B3galnt2 (UDP-GalNAc:beta-1,3-N-acetylgalactosaminyltransferase 2), Mus musculus

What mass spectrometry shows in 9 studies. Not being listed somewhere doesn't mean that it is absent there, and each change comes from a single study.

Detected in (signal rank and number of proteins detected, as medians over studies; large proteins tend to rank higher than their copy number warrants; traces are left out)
• pancreas: rank 3400 of 7400 (2 studies, 2500 to 4300)
• skeletal muscle: rank 4100 of 6600 (2 studies, 3000 to 5200)
• embryonic fibroblasts: rank 6100 of 9000 (1 study)

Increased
• primary CD4+ T cells from mice transduced with an empty vector; CD3/CD28 activation for 24 h vs non-stimulated, empty vector: 1.9× (n=4)
• primary CD4+ T cells from mice transduced with an empty vector; CD3/CD28 activation for 48 h vs non-stimulated, empty vector: 3.7× (n=4)
• mouse embryonic fibroblasts and early iPSC colonies during reprogramming with Yamanaka factors; CYLD-deficient vs wild-type, day 3 of reprogramming: 2× (n=3)
• mouse embryonic fibroblasts and early iPSC colonies during reprogramming with Yamanaka factors; CYLD-deficient vs wild-type, day 4 of reprogramming: 2.7× (n=3)
• cytoplasmic fraction of livers from 3-month-old C57BL/6 mice; hepatocyte-specific Atg7 knockout vs control: 5.6×

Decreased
• biceps femoris muscle of young mice; voluntary wheel running vs sedentary, female mice at ZT4: 1.8× (n=3)